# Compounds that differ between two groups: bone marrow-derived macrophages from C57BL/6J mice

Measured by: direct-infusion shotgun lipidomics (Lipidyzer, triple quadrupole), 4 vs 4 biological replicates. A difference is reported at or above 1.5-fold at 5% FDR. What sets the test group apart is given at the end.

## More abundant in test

| name | fold | same direction in |
| --- | --- | --- |
| TG 16:0_31:0 | 13× | 4/4 |
| TG 16:0_33:1 | 12× | 4/4 |
| TG 18:1_31:0 | 12× | 4/4 |
| TG 18:1_33:1 | 8.2× | 4/4 |
| TG 14:0_34:1 | 8.2× | 4/4 |
| TG 15:0_34:1 | 8× | 4/4 |
| TG 16:0_32:1 | 7.4× | 4/4 |
| TG 18:1_30:0 | 7.4× | 4/4 |
| TG 16:0_30:0 | 7.3× | 4/4 |
| PC 16:0/14:1 | 7.2× | 4/4 |
| TG 18:0_31:0 | 7.2× | 4/4 |
| TG 16:0_33:0 | 7.1× | 4/4 |
| PE 16:0/16:1 | 7× | 4/4 |
| TG 14:0_32:0 | 6.9× | 4/4 |
| TG 18:1_32:1 | 6.3× | 4/4 |
| TG 18:1_33:0 | 6.2× | 4/4 |
| TG 18:0_33:1 | 6.2× | 4/4 |
| TG 16:0_34:2 | 5.9× | 4/4 |
| TG 16:1_32:1 | 5.8× | 4/4 |
| TG 16:0_35:2 | 5.8× | 4/4 |
| TG 16:0_35:1 | 5.5× | 4/4 |
| TG 14:0_36:2 | 5.3× | 4/4 |
| TG 16:1_34:1 | 5.3× | 4/4 |
| PE O-16:0/16:1 | 5.3× | 4/4 |
| TG 16:1_32:0 | 5.1× | 4/4 |
| HexCer 18:1;O2/16:0 | 5× | 4/4 |
| TG 16:0_32:0 | 4.9× | 4/4 |
| TG 18:0_30:0 | 4.8× | 4/4 |
| PE P-16:0/16:1 | 4.7× | 4/4 |
| TG 16:0_36:7 | 4.6× | 4/4 |
| TG 16:0_34:1 | 4.5× | 4/4 |
| TG 20:1_32:0 | 4.5× | 4/4 |
| TG 16:1_36:2 | 4.5× | 4/4 |
| PE 18:0/16:1 | 4.5× | 4/4 |
| TG 14:0_34:0 | 4.4× | 4/4 |
| TG 18:1_32:0 | 4.4× | 4/4 |
| TG 18:1_34:2 | 4.3× | 4/4 |
| TG 16:0_35:0 | 4.2× | 4/4 |
| TG 14:0_36:1 | 4.1× | 4/4 |
| TG 18:0_33:0 | 4.1× | 4/4 |
| TG 18:1_34:1 | 4.1× | 4/4 |
| PE 18:1/16:1 | 4× | 4/4 |
| TG 18:1_35:0 | 4× | 4/4 |
| TG 16:0_36:2 | 3.9× | 4/4 |
| PE 16:0/18:2 | 3.8× | 4/4 |
| TG 20:1_34:1 | 3.8× | 4/4 |
| PC 14:0/14:0 | 3.8× | 4/4 |
| PE 18:0/18:3 | 3.8× | 2/2 |
| PE 14:0/18:1 | 3.8× | 4/4 |
| TG 18:0_32:1 | 3.7× | 4/4 |
| PE O-18:0/16:1 | 3.7× | 4/4 |
| TG 16:1_34:0 | 3.7× | 4/4 |
| TG 18:1_35:1 | 3.6× | 4/4 |
| HexCer with a 22:1 acyl chain | 3.6× | 4/4 |
| PE P-14:0/18:1 | 3.5× | 4/4 |
| TG 16:0_38:2 | 3.5× | 4/4 |
| TG 16:0_37:2 | 3.4× | 4/4 |
| TG 17:0_34:1 | 3.4× | 4/4 |
| DG 16:1_18:0 | 3.4× | 4/4 |
| PE 18:1/14:1 | 3.3× | 4/4 |
| PE 16:0/20:4 | 3.3× | 4/4 |
| PE O-16:0/18:1 | 3.3× | 4/4 |
| PC 18:0/16:1 | 3.3× | 4/4 |
| PE O-16:0/16:0 | 3.3× | 4/4 |
| PE P-18:1/16:1 | 3.2× | 4/4 |
| PE 18:2/16:1 | 3.2× | 4/4 |
| TG 16:0_34:0 | 3.2× | 4/4 |
| TG 17:0_32:0 | 3.2× | 4/4 |
| PC 17:0/16:1 | 3.2× | 4/4 |
| HexCer with a 24:1 acyl chain | 3.2× | 4/4 |
| PC 14:0/16:1 | 3.1× | 4/4 |
| TG 16:0_37:1 | 3.1× | 4/4 |
| TG 18:0_34:2 | 3.1× | 4/4 |
| PE O-16:0/18:0 | 3.1× | 4/4 |
| TG 16:0_38:1 | 3.1× | 4/4 |
| PC 15:0/16:1 | 3× | 4/4 |
| TG 16:1_36:1 | 3× | 4/4 |
| PE P-16:1/18:1 | 3× | 4/4 |
| TG 18:0_35:1 | 3× | 4/4 |
| TG 18:0_32:0 | 3× | 4/4 |
| TG 18:1_36:2 | 3× | 4/4 |
| DG 16:0_16:1 | 2.9× | 4/4 |
| PC 16:0/16:1 | 2.9× | 4/4 |
| PC 18:1/16:1 | 2.9× | 4/4 |
| PE P-16:0/18:2 | 2.9× | 4/4 |
| PE 16:0/22:6 | 2.8× | 3/3 |
| PE 16:0/18:1 | 2.8× | 4/4 |
| PE 16:0/22:4 | 2.8× | 4/4 |
| PE P-18:1/18:2 | 2.8× | 4/4 |
| TG 16:0_36:1 | 2.8× | 4/4 |
| PE P-16:0/18:1 | 2.7× | 4/4 |
| TG 20:1_34:0 | 2.7× | 4/4 |
| LPE 16:1 | 2.7× | 4/4 |
| PC 14:0/18:1 | 2.7× | 4/4 |
| HexCer with a 24:0 acyl chain | 2.7× | 4/4 |
| DG 16:1_18:1 | 2.7× | 4/4 |
| TG 17:0_34:0 | 2.6× | 4/4 |
| TG 14:1_34:1 | 2.6× | 4/4 |
| TG 18:1_34:0 | 2.6× | 4/4 |
| PE P-18:0/16:1 | 2.6× | 4/4 |
| PE O-16:0/18:2 | 2.6× | 4/4 |
| PE 18:1/18:2 | 2.5× | 4/4 |
| TG 16:0_36:3 | 2.5× | 4/4 |
| TG 18:0_34:1 | 2.5× | 4/4 |
| TG 20:1_36:2 | 2.5× | 4/4 |
| FA 20:5 | 2.5× | 4/4 |
| HexCer 18:1;O2/18:0 | 2.5× | 4/4 |
| TG 18:1_38:2 | 2.5× | 4/4 |
| PE 18:0/16:0 | 2.5× | 4/4 |
| TG 20:1_36:1 | 2.5× | 4/4 |
| TG 17:0_36:2 | 2.4× | 4/4 |
| PE 16:0/16:0 | 2.4× | 4/4 |
| LPE 16:0 | 2.4× | 4/4 |
| HexCer with a 22:0 acyl chain | 2.4× | 4/4 |
| PE P-16:0/18:0 | 2.3× | 4/4 |
| TG 18:1_36:1 | 2.3× | 4/4 |
| PE 15:0/18:1 | 2.3× | 3/3 |
| PE 18:0/18:2 | 2.3× | 4/4 |
| TG 16:0_36:0 | 2.3× | 4/4 |
| PE P-18:1/18:1 | 2.3× | 4/4 |
| DG 16:0_18:1 | 2.3× | 4/4 |
| HexCer 18:1;O2/20:0 | 2.3× | 4/4 |
| PC 16:0/18:1 | 2.2× | 4/4 |
| PE O-18:0/18:2 | 2.2× | 4/4 |
| DG 16:0_16:0 | 2.2× | 3/3 |
| TG 18:2_32:0 | 2.2× | 3/3 |
| TG 18:1_37:2 | 2.2× | 4/4 |
| PE O-16:0/20:1 | 2.1× | 4/4 |
| TG 18:2_34:1 | 2.1× | 4/4 |
| PE 18:1/18:1 | 2.1× | 4/4 |
| TG 16:1_36:0 | 2.1× | 4/4 |
| PE P-18:0/18:0 | 2.1× | 4/4 |
| LPC 16:1 | 2.1× | 4/4 |
| PE 17:0/18:1 | 2.1× | 3/3 |
| DG 18:0_18:1 | 2.1× | 4/4 |
| PC 16:0/20:1 | 2.1× | 4/4 |
| PE 16:0/20:1 | 2.1× | 4/4 |
| PE P-16:0/18:3 | 2.1× | 2/2 |
| Cer 18:0;O2/24:0 | 2× | 3/3 |
| PE P-18:0/18:2 | 2× | 4/4 |
| PC 14:0/18:2 | 2× | 4/4 |
| Cer 18:1;O2/24:0 | 2× | 4/4 |
| PE O-18:0/18:1 | 2× | 4/4 |
| Cer 18:1;O2/16:0 | 2× | 4/4 |
| LPE 18:1 | 2× | 4/4 |
| TG 17:0_36:1 | 2× | 4/4 |
| TG 12:0_34:1 | 2× | 4/4 |
| Cer 18:1;O2/22:1 | 2× | 4/4 |
| TG 18:1_36:0 | 2× | 4/4 |
| DG 14:0_18:1 | 2× | 4/4 |
| TG 22:6_32:0 | 2× | 4/4 |
| PE 18:0/17:0 | 1.9× | 3/3 |
| PE 18:1/20:4 | 1.9× | 4/4 |
| TG 18:0_34:0 | 1.9× | 4/4 |
| TG 18:0_36:2 | 1.9× | 4/4 |
| TG 18:0_38:2 | 1.9× | 4/4 |
| SM 18:1;O2/20:0 | 1.9× | 4/4 |
| Cer 18:1;O2/22:0 | 1.9× | 4/4 |
| PC 16:0/14:0 | 1.9× | 4/4 |
| PE 17:0/20:4 | 1.9× | 3/3 |
| PE 18:2/18:2 | 1.9× | 4/4 |
| PE P-18:0/18:3 | 1.9× | 2/2 |
| TG 16:0_38:5 | 1.9× | 4/4 |
| Cer 18:1;O2/20:0 | 1.9× | 4/4 |
| PE P-18:0/18:1 | 1.9× | 4/4 |
| TG 18:1_36:3 | 1.9× | 4/4 |
| PC 20:0/18:1 | 1.9× | 4/4 |
| PE P-18:1/18:3 | 1.9× | 2/2 |
| Cer 18:1;O2/18:0 | 1.9× | 4/4 |
| PE 16:0/20:3 | 1.8× | 3/3 |
| PE 16:0/14:0 | 1.8× | 4/4 |
| Cer 18:0;O2/16:0 | 1.8× | 3/3 |
| PE P-16:0/20:1 | 1.8× | 4/4 |
| PC 17:0/18:1 | 1.8× | 4/4 |
| PC 16:0/18:2 | 1.8× | 4/4 |
| PE 18:1/22:6 | 1.8× | 3/3 |
| PC 18:0/20:1 | 1.8× | 4/4 |
| PE 18:0/18:1 | 1.7× | 4/4 |
| PC 15:0/18:1 | 1.7× | 4/4 |
| PE 18:0/22:6 | 1.7× | 3/3 |
| PE 16:0/20:2 | 1.7× | 4/4 |
| PE 18:0/22:4 | 1.7× | 4/4 |
| PC 18:2/16:1 | 1.7× | 4/4 |
| DG 18:1_18:1 | 1.7× | 4/4 |
| TG 22:5_34:1 | 1.7× | 4/4 |
| PE 17:0/22:6 | 1.7× | 3/3 |
| TG 18:2_36:1 | 1.7× | 2/2 |
| PC 18:1/20:1 | 1.7× | 4/4 |
| PC 18:0/18:1 | 1.7× | 4/4 |
| PE 18:0/20:4 | 1.7× | 4/4 |
| TG 20:4_34:1 | 1.7× | 4/4 |
| PE 18:1/22:4 | 1.7× | 4/4 |
| PC 14:0/20:1 | 1.7× | 4/4 |
| TG 12:0_36:2 | 1.6× | 4/4 |
| TG 22:6_34:1 | 1.6× | 4/4 |
| TG 16:0_38:3 | 1.6× | 4/4 |
| PE O-16:0/22:6 | 1.6× | 3/3 |
| PE P-18:1/20:1 | 1.6× | 4/4 |
| TG 20:2_34:1 | 1.6× | 3/3 |
| TG 18:0_36:0 | 1.6× | 4/4 |
| PE P-18:1/18:0 | 1.6× | 4/4 |
| PE O-16:0/20:2 | 1.6× | 4/4 |
| TG 18:0_36:1 | 1.6× | 4/4 |
| PE P-18:1/22:6 | 1.6× | 3/3 |
| PE O-18:0/18:0 | 1.6× | 4/4 |
| PE 18:1/20:1 | 1.6× | 4/4 |
| TG 20:3_34:1 | 1.6× | 3/3 |
| PE 18:0/15:0 | 1.5× | 3/3 |
| PC 18:1/18:1 | 1.5× | 4/4 |
| PC 18:0/14:0 | 1.5× | 4/4 |
| PC 16:0/20:5 | 1.5× | 4/4 |
| TG 18:2_36:2 | 1.5× | 4/4 |
| PC 16:0/18:0 | 1.5× | 4/4 |
| TG 18:1_38:5 | 1.5× | 4/4 |

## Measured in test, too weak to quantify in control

| metabolite | replicates detected |
| --- | --- |
| PC 18:1/14:1 | 4/4 |
| PE 18:0/14:1 | 4/4 |
| PC 18:0/14:1 | 4/4 |
| PE 18:0/14:0 | 4/4 |
| PE P-16:0/14:1 | 4/4 |
| HexCer with a 26:0 acyl chain | 4/4 |
| TG 14:0_33:1 | 4/4 |
| TG 16:0_31:1 | 4/4 |
| TG 18:1_31:1 | 4/4 |
| TG 14:0_32:1 | 4/4 |
| TG 16:0_33:2 | 4/4 |
| TG 14:0_35:1 | 4/4 |
| TG 20:1_32:1 | 4/4 |
| DG 16:1_16:1 | 4/4 |
| TG 14:0_35:2 | 4/4 |
| TG 15:0_36:2 | 4/4 |
| LPE 18:2 | 4/4 |
| TG 15:0_32:0 | 4/4 |

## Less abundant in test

| molecule | fold | same direction in |
| --- | --- | --- |
| PC 18:0/20:3 | 1.9× | 4/4 |
| FA 22:6 | 1.8× | 4/4 |
| PC 18:0/20:4 | 1.8× | 4/4 |
| FA 22:4 | 1.7× | 4/4 |
| PC 18:2/20:4 | 1.7× | 2/2 |
| PC 18:1/20:3 | 1.7× | 4/4 |
| FA 20:3 | 1.6× | 4/4 |
| FA 22:5 | 1.6× | 4/4 |

The comparison: TLR2 ligand (48 h) vs untreated, TRIF knockout. Bone marrow-derived macrophages from TRIF-deficient C57BL/6J mice were stimulated with a TLR2 ligand for 48 hours and compared with TRIF-deficient cells that got only a medium change. TRIF is an adaptor used by TLR3 and TLR4 but not by TLR2, which signals through MyD88. Lipids were quantified by shotgun lipidomics and normalized to cell number.

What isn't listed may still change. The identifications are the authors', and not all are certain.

Triacylglycerols with saturated and odd-numbered chains lead the increases, and several 14:1-containing phospholipids were detected only after stimulation. The modest decreases involve polyunsaturated free fatty acids (22:6, 22:5, 22:4, 20:3) and arachidonate- or 20:3-containing PC.